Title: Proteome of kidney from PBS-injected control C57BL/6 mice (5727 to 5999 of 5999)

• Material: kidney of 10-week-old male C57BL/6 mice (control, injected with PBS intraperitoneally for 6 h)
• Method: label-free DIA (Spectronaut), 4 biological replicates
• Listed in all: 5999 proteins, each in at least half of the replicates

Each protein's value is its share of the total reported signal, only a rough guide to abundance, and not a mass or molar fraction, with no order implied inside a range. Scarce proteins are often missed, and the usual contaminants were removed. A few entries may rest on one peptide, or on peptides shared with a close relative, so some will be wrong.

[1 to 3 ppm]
• Adar – Double-stranded RNA-specific adenosine deaminase
• Apod – Apolipoprotein D
• Arhgap45 – Rho GTPase-activating protein 45
• Arih1 – E3 ubiquitin-protein ligase ARIH1
• Asxl2 – Putative Polycomb group protein ASXL2
• Atg101 – Autophagy-related protein 101
• Cdk7 – Cyclin-dependent kinase 7
• Cfap20 – Cilia- and flagella-associated protein 20
• Clca3a1 – Calcium-activated chloride channel regulator 3A-1
• Cluap1 – Clusterin-associated protein 1
• Cnpy4 – Protein canopy homolog 4
• Dimt1 – Dimethyladenosine transferase
• Dnajc28 – DnaJ homolog subfamily C member 28
• Eif4e2 – Eukaryotic translation initiation factor 4E type 2
• Exd2 – Exonuclease 3'-5' domain-containing protein 2
• Eya3 – Protein phosphatase EYA3
• Fcgr4 – Low affinity immunoglobulin gamma Fc region receptor III-A
• H2-Q8 – H-2 class I histocompatibility antigen, Q8 alpha chain
• Hk2 – Hexokinase-2
• Homer1 – Homer protein homolog 1
• Inpp5e – Phosphatidylinositol polyphosphate 5-phosphatase type IV
• Klhl20 – Kelch-like protein 20
• Krcc1 – Lysine-rich coiled-coil protein 1
• Loxl2 – Lysyl oxidase homolog 2
• Lrrc8c – Volume-regulated anion channel subunit LRRC8C
• Lsg1 – Large subunit GTPase 1 homolog
• Med13 – Mediator of RNA polymerase II transcription subunit 13
• Mpp2 – MAGUK p55 subfamily member 2
• Nab2 – NGFI-A-binding protein 2
• Nbn – Nibrin
• Nfatc2 – Nuclear factor of activated T-cells, cytoplasmic 2
• Nt5m – 5'(3')-deoxyribonucleotidase, mitochondrial
• P01662 – Ig kappa chain V-III region ABPC 22/PC 9245
• Pgk2 – Phosphoglycerate kinase 2
• Plod2 – Procollagen-lysine,2-oxoglutarate 5-dioxygenase 2
• Sirt1 – NAD-dependent protein deacetylase sirtuin-1
• Slc44a3 – Choline transporter-like protein 3
• Slc4a7 – Sodium bicarbonate cotransporter 3
• Spata13 – Spermatogenesis-associated protein 13
• Stat5a – Signal transducer and activator of transcription 5A
• Stk17b – Serine/threonine-protein kinase 17B
• Sumf1 – Formylglycine-generating enzyme
• Svep1 – Sushi, von Willebrand factor type A, EGF and pentraxin domain-containing protein 1
• Tbc1d20 – TBC1 domain family member 20
• Tm2d1 – TM2 domain-containing protein 1
• Tubb3 – Tubulin beta-3 chain
• Upk1a – Uroplakin-1a
• Xiap – E3 ubiquitin-protein ligase XIAP
• Xpo6 – Exportin-6
• Znf8 – Zinc finger protein 8

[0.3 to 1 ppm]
• Abca5 – Cholesterol transporter ABCA5
• Abl1 – Tyrosine-protein kinase ABL1
• Actr5 – Actin-related protein 5
• Adcy3 – Adenylate cyclase type 3
• Afg2b – ATPase family gene 2 protein homolog B
• Agtpbp1 – Cytosolic carboxypeptidase 1
• Ankrd27 – Ankyrin repeat domain-containing protein 27
• Aoc1 – Diamine oxidase [copper-containing]
• Ap4b1 – AP-4 complex subunit beta-1
• Ap4m1 – AP-4 complex subunit mu-1
• Apbb1ip – Amyloid beta A4 precursor protein-binding family B member 1-interacting protein
• Apom – Apolipoprotein M
• Arel1 – Apoptosis-resistant E3 ubiquitin protein ligase 1
• Arhgap21 – Rho GTPase-activating protein 21
• Arl8a – ADP-ribosylation factor-like protein 8A
• Bbs2 – BBSome complex member BBS2
• Btbd18 – BTB/POZ domain-containing protein 18
• Btbd9 – BTB/POZ domain-containing protein 9
• Cbx6 – Chromobox protein homolog 6
• Cgrrf1 – Cell growth regulator with RING finger domain protein 1
• Chd7/Chd9 – Chromodomain-helicase-DNA-binding protein 7
• Chst7 – Carbohydrate sulfotransferase 7
• Clstn1 – Calsyntenin-1
• Cnksr3 – Connector enhancer of kinase suppressor of ras 3
• Cnnm4 – Metal transporter CNNM4
• Col6a4 – Collagen alpha-4(VI) chain
• Col6a6 – Collagen alpha-6(VI) chain
• Cracr2b – EF-hand calcium-binding domain-containing protein 4A
• Cul9 – Cullin-9
• Cuta – Protein CutA
• Cwf19l2 – CWF19-like protein 2
• Cyp2c70 – Cytochrome P450 2C70
• Cyp2f2 – Cytochrome P450 2F2
• Dennd3 – DENN domain-containing protein 3
• Dgcr6 – Protein DGCR6
• Dgcr8 – Microprocessor complex subunit DGCR8
• Dgka – Diacylglycerol kinase alpha
• Dmrtc2 – Doublesex- and mab-3-related transcription factor C2
• Dnah5 – Dynein axonemal heavy chain 5
• Dpagt1 – UDP-N-acetylglucosamine--dolichyl-phosphate N-acetylglucosaminephosphotransferase
• Dqx1 – ATP-dependent RNA helicase homolog DQX1
• Dtx3l – E3 ubiquitin-protein ligase DTX3L
• Eeig1 – Early estrogen-induced gene 1 protein
• Ell – RNA polymerase II elongation factor ELL
• Elovl1 – Very long chain fatty acid elongase 1
• Elp5 – Elongator complex protein 5
• Enkur – Enkurin
• Eola1 – Protein EOLA1
• Fgd3 – FYVE, RhoGEF and PH domain-containing protein 3
• Fig4 – Polyphosphoinositide phosphatase
• Frmd4b – FERM domain-containing protein 4B
• FRRS1 – Ferric-chelate reductase 1
• Gap43 – Neuromodulin
• Gas6 – Growth arrest-specific protein 6
• Gkap1 – G kinase-anchoring protein 1
• Golt1b – Vesicle transport protein GOT1B
• Gtf2e2 – General transcription factor IIE subunit 2
• Gys2 – Glycogen [starch] synthase, liver
• Habp2 – Factor VII-activating protease
• Hdac5 – Histone deacetylase 5
• Ibtk – Inhibitor of Bruton tyrosine kinase
• Icoslg – ICOS ligand
• Ift81 – Intraflagellar transport protein 81 homolog
• Igfbp1 – Insulin-like growth factor-binding protein 1
• Inpp5k – Inositol polyphosphate 5-phosphatase K
• Ipo13 – Importin-13
• Jcad – Junctional cadherin 5-associated protein
• Kat6b – Histone acetyltransferase KAT6B
• Kiaa0513 – Uncharacterized protein KIAA0513
• Klhl25 – Kelch-like protein 25
• Klhl9 – Kelch-like protein 9
• Lpcat1 – Lysophosphatidylcholine acyltransferase 1
• Lrrc14 – Leucine-rich repeat-containing protein 14
• Lrsam1 – E3 ubiquitin-protein ligase LRSAM1
• Lyar – Cell growth-regulating nucleolar protein
• Lyst – Lysosomal-trafficking regulator
• Map3k1 – Mitogen-activated protein kinase kinase kinase 1
• Map3k6 – Mitogen-activated protein kinase kinase kinase 6
• Map3k7 – Mitogen-activated protein kinase kinase kinase 7
• Mcm3 – DNA replication licensing factor MCM3
• Mcts2 – Malignant T-cell-amplified sequence 2
• Med12 – Mediator of RNA polymerase II transcription subunit 12
• Med14 – Mediator of RNA polymerase II transcription subunit 14
• Med15 – Mediator of RNA polymerase II transcription subunit 15
• Med23 – Mediator of RNA polymerase II transcription subunit 23
• Med27 – Mediator of RNA polymerase II transcription subunit 27
• Mfsd9 – Major facilitator superfamily domain-containing protein 9
• Mid2 – Probable E3 ubiquitin-protein ligase MID2
• Mmp16 – Matrix metalloproteinase-16
• Mrrf – Ribosome-recycling factor, mitochondrial
• Mtcl3 – Microtubule cross-linking factor 3
• Mterf4 – Transcription termination factor 4, mitochondrial
• Mtnd1 – NADH-ubiquinone oxidoreductase chain 1
• Mup20 – Major urinary protein 20
• Naaladl1 – Aminopeptidase NAALADL1
• Napepld – N-acyl-phosphatidylethanolamine-hydrolyzing phospholipase D
• Ndst2 – Bifunctional heparan sulfate N-deacetylase/N-sulfotransferase 2
• Nhej1 – Non-homologous end-joining factor 1
• Nnmt – Nicotinamide N-methyltransferase
• Noc4l – Nucleolar complex protein 4 homolog
• Nop9 – Nucleolar protein 9
• Nphp3 – Nephrocystin-3
• Nrp1 – Neuropilin-1
• Nsun5 – 28S rRNA (cytosine-C(5))-methyltransferase
• Ntpcr – Cancer-related nucleoside-triphosphatase homolog
• Nucks1 – Nuclear ubiquitous casein and cyclin-dependent kinase substrate 1
• Orc4 – Origin recognition complex subunit 4
• Osbpl5 – Oxysterol-binding protein-related protein 5
• Otc – Ornithine transcarbamylase, mitochondrial
• P4ha2 – Prolyl 4-hydroxylase subunit alpha-2
• Pcnp – PEST proteolytic signal-containing nuclear protein
• Pcsk5 – Proprotein convertase subtilisin/kexin type 5
• Pde5a – cGMP-specific 3',5'-cyclic phosphodiesterase
• Pex11a – Peroxisomal membrane protein 11A
• Pglyrp1 – Peptidoglycan recognition protein 1
• Pigq – Phosphatidylinositol N-acetylglucosaminyltransferase subunit Q
• Plekhh3 – Pleckstrin homology domain-containing family H member 3
• Polr2d – DNA-directed RNA polymerase II subunit RPB4
• Ppm1l – Protein phosphatase 1L
• Ppp1r10 – Serine/threonine-protein phosphatase 1 regulatory subunit 10
• Prepl – Prolyl endopeptidase-like
• Prex2 – Phosphatidylinositol 3,4,5-trisphosphate-dependent Rac exchanger 2 protein
• Prkd3 – Serine/threonine-protein kinase D3
• Prmt3 – Protein arginine N-methyltransferase 3
• Prr14 – Proline-rich protein 14
• Prss23 – Serine protease 23
• Ptpn4 – Tyrosine-protein phosphatase non-receptor type 4
• Pyurf – Protein preY, mitochondrial
• Rapgef4 – Rap guanine nucleotide exchange factor 4
• Rapgef5 – Rap guanine nucleotide exchange factor 5
• Rbm43 – RNA-binding protein 43
• Rcor3 – REST corepressor 3
• Retreg1 – Reticulophagy regulator 1
• Rint1 – RAD50-interacting protein 1
• Rlim – E3 ubiquitin-protein ligase RLIM
• Rpl23 – Large ribosomal subunit protein uL14
• Rrp1b – Ribosomal RNA processing protein 1 homolog B
• Saraf – Store-operated calcium entry-associated regulatory factor
• Scgb2b2 – Secretoglobin family 2B member 2
• Sema4g – Semaphorin-4G
• Sesn2 – Sestrin-2
• Sftpb – Pulmonary surfactant-associated protein B
• Sgf29 – SAGA-associated factor 29
• Siah1a/Siah1b – E3 ubiquitin-protein ligase SIAH1A
• Slc10a7 – Sodium/bile acid cotransporter 7
• Slc26a2 – Sulfate transporter
• Slc29a3 – Equilibrative nucleoside transporter 3
• Slc2a4 – Solute carrier family 2, facilitated glucose transporter member 4
• Snx24 – Sorting nexin-24
• Ston1 – Stonin-1
• Syde1 – Rho GTPase-activating protein SYDE1
• Tbc1d22a – TBC1 domain family member 22A
• Tbcc – Tubulin-specific chaperone C
• Tcp11l1 – T-complex protein 11-like protein 1
• Tmcc3 – Transmembrane and coiled-coil domain protein 3
• Tmco2 – Transmembrane and coiled-coil domain-containing protein 2
• Tmem101 – Transmembrane protein 101
• Tnfsf12 – Tumor necrosis factor ligand superfamily member 12
• Trex1 – Three-prime repair exonuclease 1
• Trmt44 – Probable tRNA (uracil-O(2)-)-methyltransferase
• Trmt61a – tRNA (adenine(58)-N(1))-methyltransferase catalytic subunit TRMT61A
• Trpm4 – Transient receptor potential cation channel subfamily M member 4
• Tsku – Tsukushi
• Ttc8 – Tetratricopeptide repeat protein 8
• Ubtd2 – Ubiquitin domain-containing protein 2
• Ugt2a2 – UDP-glucuronosyltransferase 2A2
• Ugt8 – 2-hydroxyacylsphingosine 1-beta-galactosyltransferase
• Usp22 – Ubiquitin carboxyl-terminal hydrolase 22
• Usp38 – Ubiquitin carboxyl-terminal hydrolase 38
• Usp45 – Ubiquitin carboxyl-terminal hydrolase 45
• Usp48 – Ubiquitin carboxyl-terminal hydrolase 48
• Utp14a/Utp14b – U3 small nucleolar RNA-associated protein 14 homolog A
• Wdr19 – WD repeat-containing protein 19
• Wfdc15b – WAP four-disulfide core domain protein 15B
• Xpa – DNA repair protein complementing XP-A cells homolog
• Zfhx3 – Zinc finger homeobox protein 3
• Znf271 – Zinc finger protein 271
• Znf622 – Cytoplasmic 60S subunit biogenesis factor ZNF622
• Znf768 – Zinc finger protein 768
• Zwint – Outer kinetochore KNL1 complex subunit ZWINT

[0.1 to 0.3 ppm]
• Ago3 – Protein argonaute-3
• Carns1 – Carnosine synthase 1
• Cdc42ep4 – Cdc42 effector protein 4
• Cdk14/Cdk16 – Cyclin-dependent kinase 14
• Cyp39a1 – 24-hydroxycholesterol 7-alpha-hydroxylase
• Cyp4a12a – Cytochrome P450 4A12A
• Fastkd5 – FAST kinase domain-containing protein 5, mitochondrial
• Fndc11 – Fibronectin type III domain-containing protein 11
• Golph3 – Golgi phosphoprotein 3
• Gulo – L-gulonolactone oxidase
• Med6 – Mediator of RNA polymerase II transcription subunit 6
• Mlxipl – Carbohydrate-responsive element-binding protein
• Mogat2 – 2-acylglycerol O-acyltransferase 2
• Mus81 – Structure-specific endonuclease subunit MUS81
• Odad2 – Outer dynein arm-docking complex subunit 2
• Paat – ATPase PAAT
• Primpol – DNA-directed primase/polymerase protein
• S100a8 – Protein S100-A8
• S100a9 – Protein S100-A9
• S100b – Protein S100-B
• Saa2 – Serum amyloid A-2 protein
• Spag7 – Sperm-associated antigen 7
• Thbs2 – Thrombospondin-2
• Trip13 – Pachytene checkpoint protein 2 homolog
• Ttc5 – Tetratricopeptide repeat protein 5
• Ulk1 – Serine/threonine-protein kinase ULK1
• Wnt9b – Protein Wnt-9b
• Zfand5 – AN1-type zinc finger protein 5
• Zfp62 – Zinc finger protein 62
• Znf260 – Zinc finger protein 260

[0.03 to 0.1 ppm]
• Atp11b – Phospholipid-transporting ATPase IF
• Dgkb – Diacylglycerol kinase beta
• Idnk – Probable gluconokinase
• Il17f – Interleukin-17F
• Pou3f3 – POU domain, class 3, transcription factor 3
• Relb – Transcription factor RelB
• Surf2 – Surfeit locus protein 2
• Wnt5a/Wnt5b – Protein Wnt-5a
• Zfp30 – Zinc finger protein 30
• Znf728 – Zinc finger protein 728

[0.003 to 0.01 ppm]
• Hps5 – BLOC-2 complex member HPS5
• Rxfp1 – Relaxin receptor 1

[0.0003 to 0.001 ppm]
• Olfm4 – Olfactomedin-4